# Oryza sativa 24-methylenesterol C-methyltransferase 2 (Smt2-1)

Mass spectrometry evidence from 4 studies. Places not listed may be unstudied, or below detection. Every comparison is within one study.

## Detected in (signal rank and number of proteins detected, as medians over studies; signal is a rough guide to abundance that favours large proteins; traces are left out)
shoot — no. 1300 of 4300 (1 study)
shoot (Oryza sativa with Rhizoctonia solani) — no. 1400 of 4300 (1 study)
seed — no. 2100 of 6000 (1 study)
leaf — no. 3000 of 7500 (3 studies, 1300 to 4300)

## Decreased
leaves of two-week-old hydroponically grown rice plants | 150 mM NaCl (12 h) vs untreated | 1.7× (n=3)

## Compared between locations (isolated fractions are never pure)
Oryza sativa | seed vs leaf | 1.8× lower (n=3)